MXAN_4369 (Methyltransferase type 11 domain-containing protein) in Myxococcus xanthus

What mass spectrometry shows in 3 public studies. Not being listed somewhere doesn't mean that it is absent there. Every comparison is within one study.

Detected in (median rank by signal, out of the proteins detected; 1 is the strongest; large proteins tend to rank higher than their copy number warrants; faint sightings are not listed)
- cultured cells [no. 980 of 4300 (3 studies, 840 to 1700)]

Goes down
- ddiA deletion vs wild type — exponentially growing suspension cultures of Myxococcus xanthus DK1622 in CTT medium — 4-fold (n=4)
- ddiA deletion vs wild type, both treated with mitomycin C for 5 h — exponentially growing suspension cultures of Myxococcus xanthus DK1622 in CTT medium — 2.9-fold (n=4)